## tarI, Ribitol-5-phosphate cytidylyltransferase in Staphylococcus aureus

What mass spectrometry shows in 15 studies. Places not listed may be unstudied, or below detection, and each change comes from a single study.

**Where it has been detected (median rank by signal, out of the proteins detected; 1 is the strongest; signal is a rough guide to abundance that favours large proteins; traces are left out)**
- cultured cells: #270 of 1400 (13 studies, middle half 210 to 740)

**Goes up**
- crizotinib (0.5x MIC, 2 h) vs untreated — S. aureus Newman cultured in TSB — 1.7-fold (n=3)
- 6 h vs 3 h of growth — secreted proteins from Staphylococcus aureus USA300 LAC cultures grown in TSB — 1.7-fold (n=4)
- 16 h vs 3 h of growth — secreted proteins from Staphylococcus aureus USA300 LAC cultures grown in TSB — 1.9-fold (n=4)
- growth on bovine serum vs growth on BHI — Staphylococcus aureus JE2 (MRSA) cultures grown on agar — 10-fold (n=5)

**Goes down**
- growth in milk vs growth on bovine serum — Staphylococcus aureus JE2 (MRSA) cultures grown on agar — 6.1-fold (n=5)